**PGM5 – Phosphoglucomutase-like protein 5, Homo sapiens (entries 1 to 158 of 317)**

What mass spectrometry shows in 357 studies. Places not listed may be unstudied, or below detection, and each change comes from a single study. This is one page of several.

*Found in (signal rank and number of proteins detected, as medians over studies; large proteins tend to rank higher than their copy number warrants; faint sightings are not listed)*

colon submucosa/wall; #68 of 3000 (1 study)
thoracic aorta; #140 of 6800 (1 study)
urinary bladder; #130 of 4600 (1 study)
infrarenal aorta; #93 of 2300 (1 study)
umbilical artery; #46 of 500 (1 study)
femoral artery; #140 of 3600 (1 study)
uterosacral ligament; #76 of 870 (1 study)
ARPE-19 cells; #270 of 8300 (1 study)
left ventricle; #220 of 5000 (5 studies, 210 to 360)
seminal vesicle; #140 of 1800 (1 study)
appendix; #150 of 2000 (1 study)
prostate; #170 of 2500 (5 studies, 94 to 1400)
left atrium; #270 of 5300 (1 study)
interventricular septum; #290 of 5400 (1 study)
right atrium; #290 of 5200 (2 studies)
myocardium; #220 of 2800 (1 study)
left atrial appendage; #190 of 2200 (1 study)
iris; #220 of 2800 (1 study)
left ventricle myocardium; #240 of 2700 (2 studies, 130 to 340)
gastric tumor stroma; #180 of 1500 (1 study)
iPSC-derived retinal pigment epithelium; #400 of 7600 (1 study)
fibroblastic foci; #240 of 2700 (1 study)
carotid atherosclerotic plaque; #260 of 3000 (2 studies, 120 to 410)
lens; #140 of 880 (2 studies, 120 to 170)
carotid artery; #170 of 1200 (2 studies, 70 to 280)
temporal artery; #360 of 4200 (1 study)
mesangial cells; #460 of 6800 (1 study)
heart left ventricle; #330 of 3100 (5 studies, 180 to 680)
mitral valve; #330 of 3000 (1 study)
heart; #300 of 2400 (6 studies, 210 to 360)
occipital artery; #420 of 4200 (1 study)
right atrial appendage; #420 of 3900 (1 study)
synovial membrane; #560 of 7000 (1 study)
meningioma; #220 of 1100 (1 study)
colon; #470 of 4300 (8 studies, middle half 140 to 910)
stem cell-derived cardiomyocyte aggregates; #460 of 4000 (1 study)
mural thrombus; #310 of 1700 (1 study)
dermis; #380 of 2500 (2 studies, 340 to 420)
right ventricle myocardium; #420 of 2600 (1 study)
nasal mucosa; #540 of 4000 (1 study)
retinal pigment epithelium; #750 of 7100 (1 study)
colon mucosa; #560 of 3700 (4 studies, 180 to 670)
lymph node perfusate; #350 of 1500 (1 study)
adrenal gland; #800 of 6300 (3 studies, 350 to 810)
anus; #510 of 2600 (1 study)
meninges; #540 of 2800 (2 studies, 280 to 800)
cardiac organoids; #760 of 5200 (2 studies, 540 to 990)
intestine; #520 of 2400 (2 studies, 360 to 680)
tumor; #860 of 6200 (1 study)
type 1 skeletal muscle fibers; #500 of 1900 (1 study)
colorectal tumor; #740 of 4000 (5 studies, 480 to 1800)
muscle-tendon tissue; #650 of 3000 (1 study)
skeletal muscle; #560 of 2100 (17 studies, middle half 490 to 670)
dermal microvascular endothelial cells; #990 of 6500 (1 study)
iPSC-derived cardiomyocytes; #840 of 4600 (6 studies, 330 to 6600)
pancreatic stroma; #920 of 5300 (1 study)
colon organoids; #1100 of 7500 (1 study)
exocrine pancreas parenchyma; #1000 of 5900 (1 study)
lung; #740 of 3100 (9 studies, middle half 660 to 920)
aortic valve; #830 of 3800 (1 study)
lentoid bodies; #1300 of 8700 (1 study)
T24 cells; #1100 of 6100 (2 studies, 700 to 1500)
mature scar; #530 of 1400 (1 study)
olfactory mucosa; #820 of 3300 (1 study)
skeletal muscle fibers; #670 of 2200 (7 studies, 470 to 1000)
soleus muscle; #1000 of 4700 (2 studies, 370 to 1600)
ovary; #700 of 2300 (1 study)
visceral adipose tissue; #720 of 2400 (2 studies, 280 to 1200)
adrenal medulla; #730 of 2400 (1 study)
paraganglioma; #920 of 3500 (1 study)
dentate gyrus; #1100 of 4900 (1 study)
SK-BR-3 cells; #1200 of 5600 (3 studies, 900 to 3500)
iPSC-derived podocytes; #940 of 3400 (1 study)
HFFF2 cells; #1300 of 6700 (1 study)
colorectal cancer organoids; #1300 of 6200 (1 study)
jejunal mucosa; #1300 of 6400 (1 study)
PC-3 cells; #1400 of 6400 (9 studies, middle half 1000 to 1500)
skin; #1000 of 3400 (9 studies, middle half 800 to 1300)
kidney tubulointerstitium; #1500 of 6800 (1 study)
iPSC-derived astrocytes; #1500 of 6800 (3 studies, 1100 to 3000)
endometrium; #1100 of 4000 (1 study)
kidney; #1100 of 3900 (5 studies, 1100 to 1300)
ileum; #1100 of 3500 (1 study)
cervical squamous cell carcinoma cells; #1500 of 6300 (1 study)
testis; #1400 of 5700 (1 study)
pancreatic neuroendocrine neoplasm; #1600 of 7000 (1 study)
PC-3 and PC-3M cells; #970 of 2600 (1 study)
esophagus; #1300 of 4600 (4 studies, 620 to 1800)
brain organoids (Homo sapiens with Oropouche virus); #1400 of 5200 (1 study)
type 2 skeletal muscle fibers; #860 of 1900 (1 study)
HD-MB03 cells; #1300 of 4300 (2 studies, 1000 to 1600)
gastric tumor tissue immune cells; #800 of 1600 (1 study)
outer annulus fibrosus; #790 of 1500 (1 study)
ovarian carcinoma; #1400 of 4400 (1 study)
dermal interstitial fluid; #760 of 1300 (1 study)
cerebral organoids; #1800 of 6800 (5 studies, 1200 to 1800)
duodenum; #820 of 1500 (1 study)
substantia nigra; #1500 of 5000 (2 studies, 500 to 2500)
subcutaneous adipose tissue; #1400 of 3900 (3 studies, 1100 to 2300)
hTERT RPE-1 cells; #1900 of 7800 (2 studies, 1500 to 2300)
melanoma; #1800 of 6100 (2 studies, 1100 to 2400)
skull; #1300 of 3300 (1 study)
cardiac microtissue; #1300 of 3300 (1 study)
kidney cortex; #1600 of 4600 (2 studies, 1500 to 1800)
transplanted colon organoids; #1700 of 4700 (1 study)
K029A cells; #2100 of 6600 (1 study)
mobilized peripheral blood CD34+ cells; #2300 of 8300 (1 study)
breast; #1300 of 2600 (5 studies, 550 to 2000)
retina; #1700 of 4100 (2 studies, 1400 to 2000)
NCI-H292 cells; #2000 of 6000 (1 study)
lung tumor; #2000 of 5700 (4 studies, 1200 to 2900)
foreskin fibroblasts; #1400 of 3000 (1 study)
WI-38 cells; #1300 of 2500 (1 study)
BT-549 cells; #2300 of 7500 (1 study)
pancreatic tumor; #2400 of 8200 (2 studies, 2100 to 2700)
thyroid; #1200 of 1900 (1 study)
osteoblasts; #2300 of 7100 (1 study)
terminal ileum; #1100 of 1500 (1 study)
teratoma; #1600 of 3400 (1 study)
midbrain organoids; #1900 of 4400 (2 studies, 1400 to 2400)
glomeruli; #1800 of 4000 (2 studies, 1100 to 2500)
IGROV1 cells; #2100 of 5200 (1 study)
lung alveoli; #1200 of 1700 (1 study)
ascending colon; #1400 of 2300 (1 study)
glomerulus; #1300 of 1900 (3 studies, 1200 to 1300)
giant cell tumor of bone cells; #2500 of 7000 (1 study)
pancreas; #2200 of 5500 (2 studies, 1700 to 2700)
SW1990 cells; #2600 of 7000 (1 study)
HFFF2 cells (Homo sapiens with Human betaherpesvirus 5); #2500 of 6800 (1 study)
thyroid gland; #2000 of 4100 (2 studies, 1800 to 2200)
rectal cancer; #2000 of 4000 (1 study)
HCCLM3 cells; #2500 of 5800 (1 study)
MRC-5 cells; #2500 of 5900 (1 study)
TIG-3 cells; #2700 of 6700 (1 study)
HaCaT cells; #3100 of 8400 (1 study)
MRC-5 cells (Homo sapiens with Simian adenovirus Y25 with Severe acute respiratory syndrome coronavirus 2); #2600 of 5900 (1 study)
stem cell-derived islets; #2300 of 4700 (1 study)
cortical organoids; #2200 of 4100 (2 studies, 2000 to 2400)
HFFF-TERT fibroblasts (Homo sapiens with Human betaherpesvirus 5); #2900 of 7000 (2 studies, 2200 to 3600)
dermal fibroblasts; #2200 of 3900 (2 studies, 1600 to 2700)
osteosarcoma cells; #2900 of 7100 (1 study)
liver sinusoidal endothelial cells; #2900 of 6800 (1 study)
myotubes; #2400 of 4800 (1 study)
coronary artery smooth muscle cells; #2100 of 3400 (1 study)
Burkitt lymphoma tumor; #2500 of 4900 (1 study)
U-87 MG cells; #3100 of 7400 (1 study)
placental villi; #2100 of 3200 (1 study)
A375 cells; #3100 of 7100 (2 studies, 2100 to 4000)
colorectal adenoma; #2700 of 5200 (2 studies, 2100 to 3300)
placental villi (Homo sapiens with Zika virus); #2200 of 3200 (1 study)
cerebellum; #2400 of 3700 (3 studies, 2200 to 2400)
iPSC-derived cardiac cells; #3200 of 6800 (1 study)
bone marrow mesenchymal stem cells; #3300 of 7100 (1 study)
spleen; #2200 of 3200 (1 study)
myoblasts; #2300 of 3400 (1 study)
3D bone model; #2300 of 3300 (1 study)
fibroblasts; #3300 of 6800 (1 study)
liver; #2800 of 4900 (13 studies, middle half 1400 to 2900)